**Glycine max GLYMA_07G043600 SHSP domain-containing protein**

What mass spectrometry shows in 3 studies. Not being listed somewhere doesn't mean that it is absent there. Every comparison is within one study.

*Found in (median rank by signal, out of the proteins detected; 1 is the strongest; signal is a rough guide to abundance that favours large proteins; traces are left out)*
* tofu; no. 730 of 1300 (1 study)
* radicle; no. 1600 of 3100 (1 study)

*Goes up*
* flooding (2 days) vs non-flooded, in mutant line, in roots including hypocotyl of 4-day-old soybean seedlings, flooding-tolerant mutant line: 3.5× (n=3)